## Family with sequence similarity 241 member B (Fam241b) in Rattus norvegicus

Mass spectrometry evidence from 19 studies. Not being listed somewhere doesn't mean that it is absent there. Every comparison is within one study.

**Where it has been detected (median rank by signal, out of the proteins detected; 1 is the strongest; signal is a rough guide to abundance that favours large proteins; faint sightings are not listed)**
* INS-1E cells — no. 1500 of 10000 (1 study)
* kidney tubules — no. 1500 of 5900 (1 study)
* kidney — no. 2300 of 7300 (3 studies, 2000 to 3100)
* glomerulus — no. 2100 of 6200 (1 study)
* hippocampus — no. 2500 of 8000 (3 studies, 2200 to 5700)
* cerebellum molecular layer — no. 2100 of 5100 (1 study)
* INS-1 cells — no. 2200 of 4600 (1 study)
* liver — no. 2200 of 4100 (3 studies, 2100 to 2500)
* testis — no. 2700 of 5600 (1 study)
* lung — no. 2600 of 5100 (1 study)
* cerebellar white matter — no. 2600 of 4900 (1 study)
* submandibular gland — no. 2600 of 4700 (1 study)
* spinal cord — no. 4200 of 6900 (2 studies, 4100 to 4400)

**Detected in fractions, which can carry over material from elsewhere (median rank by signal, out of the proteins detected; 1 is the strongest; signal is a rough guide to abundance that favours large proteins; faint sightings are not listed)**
* brain, synaptic vesicles — no. 450 of 3200 (1 study)
* INS-1E cells, membranes — no. 940 of 9300 (1 study)
* liver, microsomes — no. 1100 of 5400 (1 study)

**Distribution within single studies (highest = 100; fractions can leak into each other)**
* fractions of INS-1E cells: membranes 100, whole 63, cytoplasm 6, nucleus 5

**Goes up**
* angiotumoroids of primary rat breast tumor cells co-cultured with adipose-derived microvascular fragments in low-attachment culture vs spheroids of primary rat breast tumor cells grown in low-attachment culture | angiotumoroid (tumor cells plus microvascular fragments) vs tumor cell spheroid | 1.7× (n=4)

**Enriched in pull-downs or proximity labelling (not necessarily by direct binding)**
* streptavidin pull-downs of pacSph-labelled sphingolipid-protein complexes from Sgpl1-knockout rat Ins1E cells | UV crosslinking vs no UV, after pacSph labelling | 3.9× (n=4, technical repeats)

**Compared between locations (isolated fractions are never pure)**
* Rattus norvegicus INS-1E cells | cytoplasm vs total lysate | 15× lower (n=3)
* Rattus norvegicus INS-1E cells | nucleus vs total lysate | 11× lower (n=3)
* Rattus norvegicus | tubules vs glomeruli, after ex vivo perifusion | 2.5× higher (n=3)
* Rattus norvegicus | lung vs kidney | 1.7× lower (n=4)
* Rattus norvegicus | testis vs kidney | 1.5× lower (n=4)